Proteome of human G166 glioblastoma stem cells, untreated and treated with the Src-inhibitory peptide TAT-Cx43266-283 (1 to 255 of 6125)

G166 is a patient-derived line of human glioblastoma stem cells, the self-renewing, therapy-resistant cells thought to sustain this brain tumour. TAT-Cx43266-283 is a cell-penetrating peptide carrying a segment of the connexin-43 C-terminal tail that recruits and inhibits the tyrosine kinase Src. Whole-cell lysates of untreated and peptide-treated cells were pooled here to describe what these cells contain overall.

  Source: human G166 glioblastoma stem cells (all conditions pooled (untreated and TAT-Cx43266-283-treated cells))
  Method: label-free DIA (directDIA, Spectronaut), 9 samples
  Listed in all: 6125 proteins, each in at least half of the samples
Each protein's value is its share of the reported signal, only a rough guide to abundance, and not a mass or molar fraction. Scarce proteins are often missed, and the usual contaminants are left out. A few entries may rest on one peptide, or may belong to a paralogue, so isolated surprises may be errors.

1. H4C1, Histone H4	3.4%
2. VIM, Vimentin	3.1%
3. S100A6, Protein S100-A6	1.4%
4. LGALS1, Galectin-1	0.87%
5. ANXA5, Annexin A5	0.81%
6. TUBB, Tubulin beta chain	0.76%
7. ENO1, Alpha-enolase	0.73%
8. ACTA2/ACTG2, Actin, aortic smooth muscle	0.67%
9. ANXA1, Annexin A1	0.62%
10. LDHB, L-lactate dehydrogenase B chain	0.58%
11. TMSB4X, Thymosin beta-4	0.52%
12. PRDX1, Peroxiredoxin-1	0.51%
13. PFN1, Profilin-1	0.49%
14. CKB, Creatine kinase B-type	0.47%
15. HSP90AB2P, Putative heat shock protein HSP 90-beta 2	0.45%
16. PYGB, Glycogen phosphorylase, brain form	0.44%
17. PGD, 6-phosphogluconate dehydrogenase, decarboxylating	0.44%
18. MIF, Macrophage migration inhibitory factor	0.44%
19. EEF1G, Elongation factor 1-gamma	0.42%
20. PRDX6, Peroxiredoxin-6	0.4%
21. HSP90B1, Endoplasmin	0.39%
22. TUBB4B, Tubulin beta-4B chain	0.39%
23. UCHL1, Ubiquitin carboxyl-terminal hydrolase isozyme L1	0.38%
24. FLNA, Filamin-A	0.37%
25. PPIA, Peptidyl-prolyl cis-trans isomerase A	0.34%
26. HSPB1, Heat shock protein beta-1	0.34%
27. HSP90AA1, Heat shock protein HSP 90-alpha	0.33%
28. RAN, GTP-binding nuclear protein Ran	0.31%
29. HSPA5, Endoplasmic reticulum chaperone BiP	0.31%
30. PARK7, Parkinson disease protein 7	0.3%
31. RPS25, Small ribosomal subunit protein eS25	0.29%
32. CALR, Calreticulin	0.29%
33. ACTB, Actin, cytoplasmic 1	0.28%
34. HSP90AB1, Heat shock protein HSP 90-beta	0.28%
35. RPS18, Small ribosomal subunit protein uS13	0.28%
36. SLC25A5, ADP/ATP translocase 2	0.28%
37. AKR1B1, Aldo-keto reductase family 1 member B1	0.27%
38. ATP5F1B, ATP synthase F(1) complex subunit beta, mitochondrial	0.26%
39. H1-3, Histone H1.3	0.26%
40. PEBP1, Phosphatidylethanolamine-binding protein 1	0.26%
41. PDIA6, Protein disulfide-isomerase A6	0.26%
42. HSPA9, Stress-70 protein, mitochondrial	0.25%
43. RPSA, Small ribosomal subunit protein uS2	0.25%
44. PTMS, Parathymosin	0.25%
45. YWHAZ, 14-3-3 protein zeta/delta	0.25%
46. RPLP2, Large ribosomal subunit protein P2	0.25%
47. ACTG1, Actin, cytoplasmic 2	0.25%
48. PDIA3, Protein disulfide-isomerase A3	0.25%
49. HSPD1, 60 kDa heat shock protein, mitochondrial	0.25%
50. HSPA8, Heat shock cognate 71 kDa protein	0.25%
51. CFL1, Cofilin-1	0.24%
52. VCP, Transitional endoplasmic reticulum ATPase	0.24%
53. RPL30, Large ribosomal subunit protein eL30	0.23%
54. EEF2, Elongation factor 2	0.23%
55. CALM1/CALM2/CALM3, Calmodulin-1	0.23%
56. CLTC, Clathrin heavy chain 1	0.23%
57. HNRNPU, Heterogeneous nuclear ribonucleoprotein U	0.23%
58. PRDX2, Peroxiredoxin-2	0.22%
59. ALDOA, Fructose-bisphosphate aldolase A	0.22%
60. GSTP1, Glutathione S-transferase P	0.22%
61. RACK1, Small ribosomal subunit protein RACK1	0.22%
62. MEX3D, RNA-binding protein MEX3D	0.22%
63. ILF2, Interleukin enhancer-binding factor 2	0.22%
64. MDH2, Malate dehydrogenase, mitochondrial	0.22%
65. PPIB, Peptidyl-prolyl cis-trans isomerase B	0.21%
66. CLIC1, Chloride intracellular channel protein 1	0.2%
67. EBP, 3-beta-hydroxysteroid-Delta(8),Delta(7)-isomerase	0.2%
68. CS, Citrate synthase, mitochondrial	0.2%
69. G6PD, Glucose-6-phosphate 1-dehydrogenase	0.19%
70. KPNB1, Importin subunit beta-1	0.19%
71. SNRPD3, Small nuclear ribonucleoprotein Sm D3	0.18%
72. RBBP4, Histone-binding protein RBBP4	0.18%
73. RPS9, Small ribosomal subunit protein uS4	0.18%
74. RPS15A, Small ribosomal subunit protein uS8	0.18%
75. RPL27A, Large ribosomal subunit protein uL15	0.18%
76. PHB1, Prohibitin 1	0.18%
77. RPS14, Small ribosomal subunit protein uS11	0.18%
78. HNRNPH1, Heterogeneous nuclear ribonucleoprotein H	0.18%
79. RPL22, Large ribosomal subunit protein eL22	0.17%
80. DSTN, Destrin	0.17%
81. RPS16, Small ribosomal subunit protein uS9	0.17%
82. LGALS3, Galectin-3	0.17%
83. RPS3A, Small ribosomal subunit protein eS1	0.17%
84. YWHAG, 14-3-3 protein gamma	0.16%
85. CTSD, Cathepsin D	0.16%
86. DOCK4, Dedicator of cytokinesis protein 4	0.16%
87. GSTM3, Glutathione S-transferase Mu 3	0.16%
88. EEF1A2, Elongation factor 1-alpha 2	0.16%
89. CANX, Calnexin	0.16%
90. PHGDH, D-3-phosphoglycerate dehydrogenase	0.16%
91. CYCS, Cytochrome c	0.16%
92. RPN1, Dolichyl-diphosphooligosaccharide--protein glycosyltransferase subunit 1	0.16%
93. VDAC1, Non-selective voltage-gated ion channel VDAC1	0.16%
94. YWHAE, 14-3-3 protein epsilon	0.15%
95. KHSRP, Far upstream element-binding protein 2	0.15%
96. HNRNPA2B1, Heterogeneous nuclear ribonucleoproteins A2/B1	0.15%
97. TPI1, Triosephosphate isomerase	0.15%
98. RPS13, Small ribosomal subunit protein uS15	0.15%
99. YWHAQ, 14-3-3 protein theta	0.15%
100. CKAP4, Cytoskeleton-associated protein 4	0.15%
101. P4HB, Protein disulfide-isomerase	0.15%
102. LARS2, Leucine--tRNA ligase, mitochondrial	0.15%
103. NES, Nestin	0.15%
104. PSMA6, Proteasome subunit alpha type-6	0.14%
105. ALDOC, Fructose-bisphosphate aldolase C	0.14%
106. RPS28, Small ribosomal subunit protein eS28	0.14%
107. VCL, Vinculin	0.14%
108. FASN, Fatty acid synthase	0.14%
109. MYL6, Myosin light polypeptide 6	0.14%
110. NPM1, Nucleophosmin	0.14%
111. RPL7, Large ribosomal subunit protein uL30	0.14%
112. TALDO1, Transaldolase	0.14%
113. HSPE1, 10 kDa heat shock protein, mitochondrial	0.13%
114. TMSB10, Thymosin beta-10	0.13%
115. HNRNPM, Heterogeneous nuclear ribonucleoprotein M	0.13%
116. RPL12, Large ribosomal subunit protein uL11	0.13%
117. PAK3, Serine/threonine-protein kinase PAK 3	0.13%
118. PGAM1, Phosphoglycerate mutase 1	0.13%
119. SHMT2, Serine hydroxymethyltransferase, mitochondrial	0.13%
120. PCNA, Proliferating cell nuclear antigen	0.13%
121. TUFM, Elongation factor Tu, mitochondrial	0.13%
122. GLO1, Lactoylglutathione lyase	0.13%
123. MTHFD1, C-1-tetrahydrofolate synthase, cytoplasmic	0.13%
124. EZR, Ezrin	0.13%
125. RPS5, Small ribosomal subunit protein uS7	0.13%
126. PCBP1, Poly(rC)-binding protein 1	0.13%
127. HNRNPAB, Heterogeneous nuclear ribonucleoprotein A/B	0.13%
128. NONO, Non-POU domain-containing octamer-binding protein	0.13%
129. ATP5PO, ATP synthase peripheral stalk subunit OSCP, mitochondrial	0.12%
130. RPL14, Large ribosomal subunit protein eL14	0.12%
131. MYL12B/MYL12A, Myosin regulatory light chain 12B	0.12%
132. EIF2S1, Eukaryotic translation initiation factor 2 subunit 1	0.12%
133. ESD, S-formylglutathione hydrolase	0.12%
134. RPS19, Small ribosomal subunit protein eS19	0.12%
135. LRRC59, Leucine-rich repeat-containing protein 59	0.12%
136. MT-CO2, Cytochrome c oxidase subunit 2	0.12%
137. SLC25A6, ADP/ATP translocase 3	0.12%
138. ERP29, Endoplasmic reticulum resident protein 29	0.12%
139. HSPA4, Heat shock 70 kDa protein 4	0.11%
140. S100A10, Protein S100-A10	0.11%
141. RPL5, Large ribosomal subunit protein uL18	0.11%
142. ERH, Enhancer of rudimentary homolog	0.11%
143. SFPQ, Splicing factor, proline- and glutamine-rich	0.11%
144. MYH9, Myosin-9	0.11%
145. RPLP1, Large ribosomal subunit protein P1	0.11%
146. POLA1, DNA polymerase alpha catalytic subunit	0.11%
147. FSCN1, Fascin	0.11%
148. HINT1, Adenosine 5'-monophosphoramidase HINT1	0.11%
149. PSMA4, Proteasome subunit alpha type-4	0.11%
150. PTBP1, Polypyrimidine tract-binding protein 1	0.11%
151. H1-4, Histone H1.4	0.11%
152. TCP1, T-complex protein 1 subunit alpha	0.11%
153. RPL17, Large ribosomal subunit protein uL22	0.11%
154. HMGA1, High mobility group protein HMG-I/HMG-Y	0.11%
155. CBR1, Carbonyl reductase [NADPH] 1	0.1%
156. GAPDH, Glyceraldehyde-3-phosphate dehydrogenase	0.1%
157. MSN, Moesin	0.1%
158. RPL23, Large ribosomal subunit protein uL14	0.1%
159. RPS11, Small ribosomal subunit protein uS17	0.1%
160. SEPTIN11, Septin-11	0.1%
161. RPL38, Large ribosomal subunit protein eL38	0.1%
162. RPS12, Small ribosomal subunit protein eS12	0.1%
163. H1-2, Histone H1.2	0.1%
164. DAD1, Dolichyl-diphosphooligosaccharide--protein glycosyltransferase subunit DAD1	0.1%
165. RPS4X, Small ribosomal subunit protein eS4, X isoform	0.1%
166. SUPT16H, FACT complex subunit SPT16	0.1%
167. HMGB1, High mobility group protein B1	0.1%
168. MACROH2A1, Core histone macro-H2A.1	0.1%
169. RPS8, Small ribosomal subunit protein eS8	0.1%
170. SERPINH1, Serpin H1	0.1%
171. HSPA4L, Heat shock 70 kDa protein 4L	0.1%
172. PTMA, Prothymosin alpha	0.099%
173. EEF1B2, Elongation factor 1-beta	0.099%
174. PSMA1, Proteasome subunit alpha type-1	0.099%
175. XRCC5, X-ray repair cross-complementing protein 5	0.098%
176. RAC3, Ras-related C3 botulinum toxin substrate 3	0.098%
177. MGST1, Microsomal glutathione S-transferase 1	0.097%
178. YARS1, Tyrosine--tRNA ligase, cytoplasmic	0.096%
179. BLVRA, Biliverdin reductase A	0.096%
180. LAP3, Cytosol aminopeptidase	0.095%
181. DHX15, ATP-dependent RNA helicase DHX15	0.095%
182. GDI1, Rab GDP dissociation inhibitor alpha	0.094%
183. DHX9, ATP-dependent RNA helicase A	0.093%
184. HYAL1, Hyaluronidase-1	0.093%
185. LMNB1, Lamin-B1	0.092%
186. AHNAK, Neuroblast differentiation-associated protein AHNAK	0.092%
187. HADHB, Trifunctional enzyme subunit beta, mitochondrial	0.092%
188. PGRMC1, Membrane-associated progesterone receptor component 1	0.092%
189. P3H4, Endoplasmic reticulum protein SC65	0.091%
190. PARP1, Poly [ADP-ribose] polymerase 1	0.09%
191. OR4D1, Olfactory receptor 4D1	0.088%
192. NCL, Nucleolin	0.088%
193. MAP1B, Microtubule-associated protein 1B	0.088%
194. FKBP1A, Peptidyl-prolyl cis-trans isomerase FKBP1A	0.087%
195. EIF4A3, Eukaryotic initiation factor 4A-III	0.087%
196. PRDX3, Thioredoxin-dependent peroxide reductase, mitochondrial	0.087%
197. RPL27, Large ribosomal subunit protein eL27	0.087%
198. RPS20, Small ribosomal subunit protein uS10	0.086%
199. ADH5, Alcohol dehydrogenase class-3	0.086%
200. SARNP, SAP domain-containing ribonucleoprotein	0.086%
201. RPS2, Small ribosomal subunit protein uS5	0.086%
202. ARL6IP5, PRA1 family protein 3	0.086%
203. S100A11, Protein S100-A11	0.085%
204. SUB1, Activated RNA polymerase II transcriptional coactivator p15	0.084%
205. PRDX5, Peroxiredoxin-5, mitochondrial	0.084%
206. IMPDH2, Inosine-5'-monophosphate dehydrogenase 2	0.083%
207. TMEM109, Voltage-gated monoatomic cation channel TMEM109	0.083%
208. RNH1, Ribonuclease inhibitor	0.083%
209. EHD4, EH domain-containing protein 4	0.083%
210. G3BP1, Ras GTPase-activating protein-binding protein 1	0.083%
211. SSRP1, FACT complex subunit SSRP1	0.082%
212. HSPA2, Heat shock-related 70 kDa protein 2	0.082%
213. PSMA5, Proteasome subunit alpha type-5	0.082%
214. HADH, Hydroxyacyl-coenzyme A dehydrogenase, mitochondrial	0.081%
215. RPL3, Large ribosomal subunit protein uL3	0.081%
216. DYNC1H1, Cytoplasmic dynein 1 heavy chain 1	0.081%
217. RPL7A, Large ribosomal subunit protein eL8	0.081%
218. TMT1B, Thiol S-methyltransferase TMT1B	0.08%
219. EIF6, Eukaryotic translation initiation factor 6	0.079%
220. LSM3, U6 snRNA-associated Sm-like protein LSm3	0.079%
221. RHOC, Rho-related GTP-binding protein RhoC	0.079%
222. VDAC2, Non-selective voltage-gated ion channel VDAC2	0.078%
223. NAMPT, Nicotinamide phosphoribosyltransferase	0.078%
224. NHERF1, Na(+)/H(+) exchange regulatory cofactor NHE-RF1	0.078%
225. NME1, Nucleoside diphosphate kinase A	0.076%
226. PSMB1, Proteasome subunit beta type-1	0.076%
227. MVP, Major vault protein	0.076%
228. UQCRC1, Cytochrome b-c1 complex subunit 1, mitochondrial	0.076%
229. IPO7, Importin-7	0.075%
230. CORO1C, Coronin-1C	0.075%
231. PDIA4, Protein disulfide-isomerase A4	0.075%
232. HPRT1, Hypoxanthine-guanine phosphoribosyltransferase	0.074%
233. GARS1, Glycine--tRNA ligase	0.074%
234. PRDX4, Peroxiredoxin-4	0.074%
235. ATP5MG, ATP synthase F(0) complex subunit g, mitochondrial	0.074%
236. RPS7, Small ribosomal subunit protein eS7	0.074%
237. SFXN1, Sideroflexin-1	0.073%
238. DDB1, DNA damage-binding protein 1	0.073%
239. FUS, RNA-binding protein FUS	0.073%
240. PSMD14, 26S proteasome non-ATPase regulatory subunit 14	0.073%
241. HMGB2, High mobility group protein B2	0.073%
242. EMD, Emerin	0.072%
243. AHCY, Adenosylhomocysteinase	0.071%
244. ARF4, ADP-ribosylation factor 4	0.071%
245. BLVRB, Flavin reductase (NADPH)	0.071%
246. EPHX1, Epoxide hydrolase 1	0.07%
247. RPL10A, Large ribosomal subunit protein uL1	0.07%
248. ACTN4, Alpha-actinin-4	0.07%
249. IARS1, Isoleucine--tRNA ligase, cytoplasmic	0.07%
250. EIF3B, Eukaryotic translation initiation factor 3 subunit B	0.07%
251. PPA1, Inorganic pyrophosphatase	0.07%
252. FDPS, Farnesyl pyrophosphate synthase	0.069%
253. COPB2, Coatomer subunit beta'	0.069%
254. ALDH3A2, Aldehyde dehydrogenase family 3 member A2	0.069%
255. CDC42, Cell division control protein 42 homolog	0.069%

Vimentin ranks near the top, together with cytoskeletal and calcium-binding proteins typical of glioma cells (S100A6, galectin-1, annexins A1 and A5). Brain-type enzymes such as creatine kinase B, glycogen phosphorylase brain form and UCHL1 also rank high, in line with the neural origin of the line. Glycolytic enzymes, chaperones and ribosomal proteins fill much of the rest of the top of the list, as expected for proliferating cultured cells.